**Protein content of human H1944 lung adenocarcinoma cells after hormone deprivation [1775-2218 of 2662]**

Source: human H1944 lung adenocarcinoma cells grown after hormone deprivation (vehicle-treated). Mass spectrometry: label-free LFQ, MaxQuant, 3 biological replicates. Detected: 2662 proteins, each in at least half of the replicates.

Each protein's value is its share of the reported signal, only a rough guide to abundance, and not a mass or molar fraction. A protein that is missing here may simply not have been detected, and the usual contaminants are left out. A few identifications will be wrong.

| gene | protein id | share (ppm) |
| --- | --- | --- |
| ASF1A | Q9Y294 | 64 |
| ANPEP | P15144 | 64 |
| GLDC | P23378 | 64 |
| DRG1 | Q9Y295 | 64 |
| SLC25A10 | Q9UBX3 | 64 |
| MPHOSPH10 | O00566 | 63 |
| CA2 | P00918 | 63 |
| NDUFAF2 | Q8N183 | 63 |
| ANXA3 | P12429 | 63 |
| MSMO1 | Q15800 | 63 |
| RBX1 | P62877 | 63 |
| TACC2 | O95359 | 62 |
| ERAP1 | Q9NZ08 | 62 |
| PURA | Q00577 | 62 |
| SART1 | O43290 | 62 |
| PKP3 | Q9Y446 | 62 |
| UQCC2 | Q9BRT2 | 62 |
| ARHGEF2 | Q92974 | 62 |
| CEBPZ | Q03701 | 62 |
| CPSF1 | Q10570 | 62 |
| POLR2C | P19387 | 62 |
| TIMM8B | Q9Y5J9 | 62 |
| AP2A2 | O94973 | 62 |
| APEH | P13798 | 62 |
| UQCRQ | O14949 | 62 |
| FADS1 | O60427 | 61 |
| EEF1A2 | Q05639 | 61 |
| FBXO2 | Q9UK22 | 61 |
| DHFR | P00374 | 61 |
| CYRIB | Q9NUQ9 | 61 |
| YARS2 | Q9Y2Z4 | 61 |
| ECI2 | O75521 | 61 |
| CNOT3 | O75175 | 61 |
| PTPA | Q15257 | 61 |
| MAVS | Q7Z434 | 61 |
| DBNL | Q9UJU6 | 61 |
| MAPK1 | P28482 | 61 |
| RALB | P11234 | 61 |
| EXOSC2 | Q13868 | 61 |
| EHD1 | Q9H4M9 | 61 |
| UROD | P06132 | 60 |
| NUP107 | P57740 | 60 |
| CHCHD4 | Q8N4Q1 | 60 |
| SAMHD1 | Q9Y3Z3 | 60 |
| SERPINB6 | P35237 | 60 |
| HSPBP1 | Q9NZL4 | 60 |
| TAP1 | Q03518 | 60 |
| CPM | P14384 | 60 |
| PDCD11 | Q14690 | 60 |
| ARMC1 | Q9NVT9 | 60 |
| TMED5 | Q9Y3A6 | 60 |
| MRPL49 | Q13405 | 60 |
| RAE1 | P78406 | 60 |
| NMI | Q13287 | 60 |
| STRN4 | Q9NRL3 | 60 |
| TATDN1 | Q6P1N9 | 59 |
| KIF21A | Q7Z4S6 | 59 |
| IFI44L | Q53G44 | 59 |
| BIN1 | O00499 | 59 |
| SPPL2A | Q8TCT8 | 59 |
| BCAS2 | O75934 | 59 |
| MRPL3 | P09001 | 59 |
| PUS7 | Q96PZ0 | 59 |
| TRMT10C | Q7L0Y3 | 59 |
| COPS7A | Q9UBW8 | 59 |
| DHX30 | Q7L2E3 | 59 |
| NOL10 | Q9BSC4 | 59 |
| ACADSB | P45954 | 59 |
| CUL4A | Q13619 | 58 |
| LIMA1 | Q9UHB6 | 58 |
| DUSP23 | Q9BVJ7 | 58 |
| SEC24B | O95487 | 58 |
| PRP4K | Q13523 | 58 |
| RRAS | P10301 | 58 |
| PEA15 | Q15121 | 58 |
| CARS1 | P49589 | 58 |
| CPPED1 | Q9BRF8 | 58 |
| PLEKHA6 | Q9Y2H5 | 58 |
| AP2S1 | P53680 | 58 |
| MBNL1/MBNL2 | Q9NR56 | 58 |
| PGM2 | Q96G03 | 58 |
| PHF5A | Q7RTV0 | 57 |
| UBLCP1 | Q8WVY7 | 57 |
| ITM2B | Q9Y287 | 57 |
| RBM47 | A0AV96 | 57 |
| CCDC86 | Q9H6F5 | 57 |
| LANCL1 | O43813 | 57 |
| PTCD3 | Q96EY7 | 57 |
| VPS4B | O75351 | 57 |
| ACOX1 | Q15067 | 57 |
| GCLC | P48506 | 57 |
| ACAA1 | P09110 | 57 |
| RFC3 | P40938 | 57 |
| UBE2S | Q16763 | 57 |
| BYSL | Q13895 | 57 |
| LSM3 | P62310 | 57 |
| ABHD10 | Q9NUJ1 | 57 |
| SNX6 | Q9UNH7 | 57 |
| GPAT3 | Q53EU6 | 57 |
| COQ9 | O75208 | 57 |
| TFPI2 | P48307 | 57 |
| MRPL15 | Q9P015 | 57 |
| FIP1L1 | Q6UN15 | 57 |
| PFKL | P17858 | 57 |
| GMPPB | Q9Y5P6 | 57 |
| PDCL3 | Q9H2J4 | 57 |
| IK | Q13123 | 57 |
| ATP6V1C1 | P21283 | 57 |
| TACO1 | Q9BSH4 | 57 |
| UBE2G2 | P60604 | 56 |
| NUP98 | P52948 | 56 |
| IGF2R | P11717 | 56 |
| RSL24D1 | Q9UHA3 | 56 |
| CSTF3 | Q12996 | 56 |
| TXLNA | P40222 | 56 |
| POLR1G | O15446 | 56 |
| PPP1R8 | Q12972 | 56 |
| RPE | Q96AT9 | 56 |
| UFL1 | O94874 | 56 |
| COA7 | Q96BR5 | 56 |
| ZRANB2 | O95218 | 56 |
| POLR2B | P30876 | 56 |
| BROX | Q5VW32 | 56 |
| DDX24 | Q9GZR7 | 56 |
| STAM | Q92783 | 56 |
| NUP35 | Q8NFH5 | 55 |
| SDHB | P21912 | 55 |
| NUP85 | Q9BW27 | 55 |
| LSS | P48449 | 55 |
| EPB41L1 | Q9H4G0 | 55 |
| PDE12 | Q6L8Q7 | 55 |
| PDCD10 | Q9BUL8 | 55 |
| PURB | Q96QR8 | 55 |
| ADI1 | Q9BV57 | 55 |
| ATP6V0A1 | Q93050 | 55 |
| OPA1 | O60313 | 55 |
| ILKAP | Q9H0C8 | 55 |
| TXNRD2 | Q9NNW7 | 55 |
| TMX3 | Q96JJ7 | 55 |
| MRPL38 | Q96DV4 | 55 |
| APLP2 | Q06481 | 55 |
| GLA | P06280 | 55 |
| ZC3H15 | Q8WU90 | 55 |
| MRPL1 | Q9BYD6 | 55 |
| PNPO | Q9NVS9 | 54 |
| EXOSC10 | Q01780 | 54 |
| RPRD1B | Q9NQG5 | 54 |
| LAS1L | Q9Y4W2 | 54 |
| MRPS18B | Q9Y676 | 54 |
| GPS1 | Q13098 | 54 |
| TSR1 | Q2NL82 | 54 |
| MRPL4 | Q9BYD3 | 54 |
| CDK9 | P50750 | 54 |
| MAP7 | Q14244 | 54 |
| GCHFR | P30047 | 54 |
| PPME1 | Q9Y570 | 54 |
| CHERP | Q8IWX8 | 54 |
| GLRX5 | Q86SX6 | 54 |
| HDDC2 | Q7Z4H3 | 54 |
| AUP1 | Q9Y679 | 54 |
| PRRC1 | Q96M27 | 54 |
| SEPHS1 | P49903 | 54 |
| ERMP1 | Q7Z2K6 | 54 |
| TMT1B | Q6UX53 | 54 |
| SUPT6H | Q7KZ85 | 54 |
| TBL1XR1 | Q9BZK7 | 54 |
| TSNAX | Q99598 | 53 |
| NTPCR | Q9BSD7 | 53 |
| MTA2 | O94776 | 53 |
| AP3S1 | Q92572 | 53 |
| PDS5B | Q9NTI5 | 53 |
| SULT1A1/SULT1A2 | P50225 | 53 |
| AFG3L2 | Q9Y4W6 | 53 |
| MAPK3 | P27361 | 53 |
| EMC2 | Q15006 | 53 |
| DDX56 | Q9NY93 | 53 |
| WDR36 | Q8NI36 | 53 |
| SMCHD1 | A6NHR9 | 53 |
| GET3 | O43681 | 53 |
| RMDN1 | Q96DB5 | 52 |
| NCAPD2 | Q15021 | 52 |
| MRPS11 | P82912 | 52 |
| UBA6 | A0AVT1 | 52 |
| CWF19L1 | Q69YN2 | 52 |
| SLC27A4 | Q6P1M0 | 52 |
| GLYR1 | Q49A26 | 52 |
| BZW2 | Q9Y6E2 | 52 |
| TJP2 | Q9UDY2 | 52 |
| NDUFB9 | Q9Y6M9 | 52 |
| FAH | P16930 | 52 |
| GULP1 | Q9UBP9 | 52 |
| PYCR2 | Q96C36 | 52 |
| ARHGAP1 | Q07960 | 52 |
| BAG6 | P46379 | 51 |
| EXOSC7 | Q15024 | 51 |
| FCHO2 | Q0JRZ9 | 51 |
| DYNC1LI2 | O43237 | 51 |
| NIFK | Q9BYG3 | 51 |
| CIAO2B | Q9Y3D0 | 51 |
| SF3B6 | Q9Y3B4 | 51 |
| MEPCE | Q7L2J0 | 51 |
| SMARCE1 | Q969G3 | 51 |
| NHP2 | Q9NX24 | 51 |
| PTRHD1 | Q6GMV3 | 51 |
| SLC4A2 | P04920 | 51 |
| UBR4 | Q5T4S7 | 50 |
| OGT | O15294 | 50 |
| NAA25 | Q14CX7 | 50 |
| MRPS22 | P82650 | 50 |
| HIBCH | Q6NVY1 | 50 |
| ERGIC2 | Q96RQ1 | 50 |
| TBL3 | Q12788 | 50 |
| MFAP1 | P55081 | 50 |
| C3 | P01024 | 50 |
| MRPS25 | P82663 | 50 |
| MACF1 | Q9UPN3 | 50 |
| COMMD8 | Q9NX08 | 50 |
| RBM12 | Q9NTZ6 | 50 |
| DCTN1 | Q14203 | 50 |
| CLPP | Q16740 | 50 |
| MAIP1 | Q8WWC4 | 49 |
| ABLIM1 | O14639 | 49 |
| GNAI1 | P63096 | 49 |
| ABI1 | Q8IZP0 | 49 |
| EIF2B2 | P49770 | 49 |
| EML4 | Q9HC35 | 49 |
| DNAJC5 | Q9H3Z4 | 49 |
| PARP4 | Q9UKK3 | 49 |
| PAPOLA | P51003 | 49 |
| ACTR1B | P42025 | 49 |
| PALLD | Q8WX93 | 49 |
| HIBADH | P31937 | 49 |
| STRBP | Q96SI9 | 49 |
| SPINT1 | O43278 | 49 |
| CD99 | P14209 | 48 |
| SPRYD4 | Q8WW59 | 48 |
| MTHFD1L | Q6UB35 | 48 |
| SCARB1 | Q8WTV0 | 48 |
| UBXN1 | Q04323 | 48 |
| MVK | Q03426 | 48 |
| USP15 | Q9Y4E8 | 48 |
| AGT | P01019 | 48 |
| NFS1 | Q9Y697 | 48 |
| INF2 | Q27J81 | 48 |
| USP10 | Q14694 | 48 |
| UBXN4 | Q92575 | 48 |
| EMC1 | Q8N766 | 48 |
| POLDIP3 | Q9BY77 | 48 |
| PLOD3 | O60568 | 48 |
| CKAP5 | Q14008 | 48 |
| MSH6 | P52701 | 48 |
| NDUFS5 | O43920 | 48 |
| NUP133 | Q8WUM0 | 48 |
| MVD | P53602 | 48 |
| HEBP2 | Q9Y5Z4 | 48 |
| NDUFB4 | O95168 | 47 |
| POLR1A | O95602 | 47 |
| AIP | O00170 | 47 |
| RAB27B | O00194 | 47 |
| NUP37 | Q8NFH4 | 47 |
| GRB2 | P62993 | 47 |
| PAXX | Q9BUH6 | 47 |
| DNAJC9 | Q8WXX5 | 47 |
| ARID1A | O14497 | 47 |
| RPP30 | P78346 | 47 |
| IFIT1 | P09914 | 47 |
| METAP1 | P53582 | 47 |
| SMNDC1 | O75940 | 47 |
| NFU1 | Q9UMS0 | 46 |
| SMARCA1 | P28370 | 46 |
| MRPL39 | Q9NYK5 | 46 |
| SGTA | O43765 | 46 |
| CYB5R1 | Q9UHQ9 | 46 |
| LEMD3 | Q9Y2U8 | 46 |
| ESF1 | Q9H501 | 46 |
| EXOSC6 | Q5RKV6 | 46 |
| AP3D1 | O14617 | 46 |
| GMPPA | Q96IJ6 | 46 |
| IFIT3 | O14879 | 46 |
| CYFIP1 | Q7L576 | 45 |
| NDUFB8 | O95169 | 45 |
| CCDC6 | Q16204 | 45 |
| C1S | P09871 | 45 |
| SNX5 | Q9Y5X3 | 45 |
| CWC15 | Q9P013 | 45 |
| HMOX2 | P30519 | 45 |
| LEO1 | Q8WVC0 | 45 |
| UNC45A | Q9H3U1 | 45 |
| LAMTOR2 | Q9Y2Q5 | 45 |
| CENPV | Q7Z7K6 | 45 |
| NOP53 | Q9NZM5 | 45 |
| LAMA5 | O15230 | 45 |
| NIT1 | Q86X76 | 45 |
| NCEH1 | Q6PIU2 | 45 |
| WASHC5 | Q12768 | 45 |
| SMARCC1 | Q92922 | 45 |
| DNTTIP2 | Q5QJE6 | 45 |
| APPL1 | Q9UKG1 | 45 |
| CDC73 | Q6P1J9 | 45 |
| DFFA | O00273 | 45 |
| EXOSC3 | Q9NQT5 | 44 |
| PHIP | Q8WWQ0 | 44 |
| GTF2E2 | P29084 | 44 |
| PBK | Q96KB5 | 44 |
| GYS1 | P13807 | 44 |
| RAB5B | P61020 | 44 |
| DDX55 | Q8NHQ9 | 44 |
| TEX264 | Q9Y6I9 | 44 |
| MSI2 | Q96DH6 | 44 |
| RAD21 | O60216 | 44 |
| HPRT1 | P00492 | 44 |
| TMX2 | Q9Y320 | 44 |
| HAX1 | O00165 | 44 |
| GATAD2B | Q8WXI9 | 44 |
| PPIH | O43447 | 44 |
| MIPEP | Q99797 | 44 |
| TMTC3 | Q6ZXV5 | 44 |
| NFKB2 | Q00653 | 44 |
| TNFAIP2 | Q03169 | 44 |
| DIMT1 | Q9UNQ2 | 44 |
| SCAF4 | O95104 | 44 |
| RAB18 | Q9NP72 | 44 |
| NUDT9 | Q9BW91 | 44 |
| MRPS24 | Q96EL2 | 43 |
| PPP1R7 | Q15435 | 43 |
| GTF2F2 | P13984 | 43 |
| CD2BP2 | O95400 | 43 |
| ABHD14B | Q96IU4 | 43 |
| SMAD2 | Q15796 | 43 |
| EML2 | O95834 | 43 |
| SEH1L | Q96EE3 | 43 |
| TNPO3 | Q9Y5L0 | 43 |
| RPRD1A | Q96P16 | 43 |
| SLC25A20 | O43772 | 43 |
| ELOVL5 | Q9NYP7 | 43 |
| ZCCHC8 | Q6NZY4 | 43 |
| PREB | Q9HCU5 | 43 |
| CPVL | Q9H3G5 | 43 |
| ELAC2 | Q9BQ52 | 43 |
| STAU1 | O95793 | 43 |
| PTPN1 | P18031 | 43 |
| GALNT1 | Q10472 | 42 |
| CRKL | P46109 | 42 |
| H1-0 | P07305 | 42 |
| PRPSAP2 | O60256 | 42 |
| MRPL40 | Q9NQ50 | 42 |
| TRIP12 | Q14669 | 42 |
| GTF3C1 | Q12789 | 42 |
| NXF1 | Q9UBU9 | 42 |
| DR1 | Q01658 | 42 |
| SLC35A4 | L0R6Q1 | 42 |
| GTF3C5 | Q9Y5Q8 | 42 |
| TYMS | P04818 | 41 |
| PARP9 | Q8IXQ6 | 41 |
| YLPM1 | P49750 | 41 |
| FLRT3 | Q9NZU0 | 41 |
| FNDC3A | Q9Y2H6 | 41 |
| SEPTIN10 | Q9P0V9 | 41 |
| PAWR | Q96IZ0 | 41 |
| HELZ2 | Q9BYK8 | 41 |
| GTF3C4 | Q9UKN8 | 41 |
| BAZ1B | Q9UIG0 | 41 |
| OPLAH | O14841 | 41 |
| GSTM3 | P21266 | 41 |
| GOLM2 | Q6P4E1 | 41 |
| VMP1 | Q96GC9 | 41 |
| ARFIP1 | P53367 | 41 |
| MRPS28 | Q9Y2Q9 | 41 |
| IGF1R | P08069 | 40 |
| XPOT | O43592 | 40 |
| IRGQ | Q8WZA9 | 40 |
| DTX3L | Q8TDB6 | 40 |
| LSR | Q86X29 | 40 |
| KLC2 | Q9H0B6 | 40 |
| PPID | Q08752 | 40 |
| B4GALT1 | P15291 | 40 |
| ILVBL | A1L0T0 | 40 |
| SERPINB9 | P50453 | 40 |
| GLCE | O94923 | 40 |
| CDA | P32320 | 40 |
| LARP7 | Q4G0J3 | 40 |
| OXCT1 | P55809 | 40 |
| CDK5RAP3 | Q96JB5 | 40 |
| COMMD3 | Q9UBI1 | 40 |
| CHD1L | Q86WJ1 | 40 |
| SPAG9 | O60271 | 40 |
| HAGH | Q16775 | 40 |
| VAMP7 | P51809 | 40 |
| RBM19 | Q9Y4C8 | 40 |
| ATP2B4 | P23634 | 40 |
| ITGA6 | P23229 | 40 |
| PTBP2 | Q9UKA9 | 40 |
| ATP6V1H | Q9UI12 | 40 |
| PDCD4 | Q53EL6 | 39 |
| NDUFAF4 | Q9P032 | 39 |
| PAK2 | Q13177 | 39 |
| DPEP1 | P16444 | 39 |
| TIGAR | Q9NQ88 | 39 |
| KRR1 | Q13601 | 39 |
| MRPL24 | Q96A35 | 39 |
| BAIAP2L1 | Q9UHR4 | 39 |
| ALG5 | Q9Y673 | 39 |
| P4HA1 | P13674 | 39 |
| PCYT1A | P49585 | 39 |
| ITPA | Q9BY32 | 39 |
| CCS | O14618 | 39 |
| NOL11 | Q9H8H0 | 39 |
| LYPLA1 | O75608 | 39 |
| HPCAL1 | P37235 | 39 |
| RBM15 | Q96T37 | 39 |
| FANCI | Q9NVI1 | 39 |
| NIF3L1 | Q9GZT8 | 38 |
| PALS2 | Q9NZW5 | 38 |
| OXSR1 | O95747 | 38 |
| PGP | A6NDG6 | 38 |
| GOLGB1 | Q14789 | 38 |
| WASHC2A | Q641Q2 | 38 |
| CTSZ | Q9UBR2 | 38 |
| ARHGEF1 | Q92888 | 38 |
| PIN4 | Q9Y237 | 38 |
| SPTLC1 | O15269 | 38 |
| POLD1 | P28340 | 38 |
| DCTD | P32321 | 38 |
| MRPL17 | Q9NRX2 | 38 |
| TTC1 | Q99614 | 38 |
| YME1L1 | Q96TA2 | 38 |
| TKFC | Q3LXA3 | 37 |
| CNOT9 | Q92600 | 37 |
| SMARCD2/SMARCD3 | Q92925 | 37 |
| DHX38 | Q92620 | 37 |
| ATXN2 | Q99700 | 37 |
| STT3B | Q8TCJ2 | 37 |
| CSTF2T | Q9H0L4 | 37 |
| PNKP | Q96T60 | 37 |
| RAD23A | P54725 | 37 |
| CPSF2 | Q9P2I0 | 37 |
| ERGIC3 | Q9Y282 | 37 |
| GGCX | P38435 | 37 |
| AKAP8 | O43823 | 37 |
| ARF6 | P62330 | 37 |
| MRPL53 | Q96EL3 | 37 |
| ELP1 | O95163 | 36 |
| WASF2 | Q9Y6W5 | 36 |
| NUP160 | Q12769 | 36 |